gcvPA – Probable glycine dehydrogenase (decarboxylating) subunit 1, Bacillus subtilis [P54376]

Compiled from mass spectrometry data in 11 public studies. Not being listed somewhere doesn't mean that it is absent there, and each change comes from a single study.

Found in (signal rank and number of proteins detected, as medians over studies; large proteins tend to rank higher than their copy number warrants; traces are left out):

• pellicle biofilm  #510 of 2500 (1 study)
• spores  #570 of 1500 (2 studies, 440 to 700)
• cultured cells  #800 of 1700 (7 studies, 300 to 1200)

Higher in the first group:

• 3% ethanol (60 min) vs untreated — Bacillus subtilis PY79 wild-type cells — 4x (n=3)
• 3% ethanol (60 min) vs untreated, in stressosome deletion strain — Bacillus subtilis PY79 cells with clean deletion of rsbRA-rsbS and all other stressosome components — 2x (n=3)
• 3% ethanol (60 min) vs untreated, in rsbRA/rsbS stop-codon strain — Bacillus subtilis PY79 cells with stop codons in rsbRA and rsbS and deletion of other stressosome components — 2.4x (n=3)
• transition phase vs late exponential phase, wild type — Bacillus subtilis 168 cells grown in LB — 4.9x (n=4)
• transition phase vs late exponential phase, ymcA deletion — Bacillus subtilis 168 cells grown in LB — 4.9x (n=4)
• transition phase vs late exponential phase, (p)ppGpp0 mutant — Bacillus subtilis 168 cells grown in LB — 2.2x (n=4)
• transition phase vs late exponential phase, (p)ppGpp0 ymcA double mutant — Bacillus subtilis 168 cells grown in LB — 1.7x (n=4)

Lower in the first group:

• ymcA deletion vs wild type, late exponential phase — Bacillus subtilis 168 cells grown in LB — 1.6x (n=4)
• ymcA deletion vs (p)ppGpp0 parent, late exponential phase — Bacillus subtilis 168 cells grown in LB — 1.5x (n=4)